Title: Escherichia coli rsxG, Ion-translocating oxidoreductase complex subunit G

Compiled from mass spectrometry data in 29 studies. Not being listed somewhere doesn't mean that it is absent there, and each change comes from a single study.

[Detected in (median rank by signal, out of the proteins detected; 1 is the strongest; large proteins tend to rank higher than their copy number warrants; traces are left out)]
* cultured cells  no. 1200 of 2000 (22 studies, middle half 1000 to 1400)
* cultured cells (Escherichia coli with Escherichia virus T7)  no. 1500 of 2700 (1 study)
* biofilm  no. 1600 of 2500 (1 study)

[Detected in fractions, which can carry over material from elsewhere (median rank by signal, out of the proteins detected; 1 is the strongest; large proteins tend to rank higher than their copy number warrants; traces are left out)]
* cultured cells, insoluble fraction  no. 600 of 2100 (1 study)

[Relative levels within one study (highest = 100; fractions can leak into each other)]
* fractions of cultured cells: membrane vesicles, gradient fraction 4 100, membrane vesicles, gradient fraction 5 84, membrane vesicles, gradient fraction 3 81, membrane vesicles, gradient fraction 6 62, down to membrane vesicles 26

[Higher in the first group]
* aerobic vs anaerobic growth, wild type [uropathogenic Escherichia coli CFT073 cells grown in MOPS glucose minimal medium]: 2.2-fold (n=3)
* 90 min outgrowth vs stationary phase (0 min) [Escherichia coli K-12 cells growing in LB]: 23-fold (n=2)
* nitroxoline-resistant mutant M10 vs wild type [Escherichia coli ATCC 25922 grown to early stationary phase in Mueller-Hinton broth]: 1.9-fold (n=4)
* lon E240K suppressor vs rnpA49 parent, both at 30 C [Escherichia coli K-12 MG1655 cultures]: 1.5-fold (n=2)

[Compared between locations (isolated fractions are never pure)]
* Tris/Triton X-100-soluble fraction vs Tris-soluble fraction [Escherichia coli K-12 MG1655 cells grown in LB to early stationary phase]: quantified only in Triton-soluble (n=3)